Probable acetyltransferase (PA5432) in Pseudomonas aeruginosa

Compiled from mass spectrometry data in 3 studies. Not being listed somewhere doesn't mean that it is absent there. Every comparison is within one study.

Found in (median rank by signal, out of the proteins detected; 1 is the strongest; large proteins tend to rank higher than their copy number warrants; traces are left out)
cultured cells	no. 2900 of 4100 (1 study)

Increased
Pseudomonas aeruginosa cultured in LB medium to early stationary phase; oxaborole-resistant mutant 5 vs wild type: 1.5× (n=4)
Pseudomonas aeruginosa cultured in LB medium to early stationary phase; oxaborole-resistant mutant 11 vs wild type: 1.6× (n=4)

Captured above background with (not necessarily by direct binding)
probe-labelled, biotin-enriched proteins from Pseudomonas aeruginosa PAO1 cells; heme probe IW02 vs DMSO: 2.3× (n=4)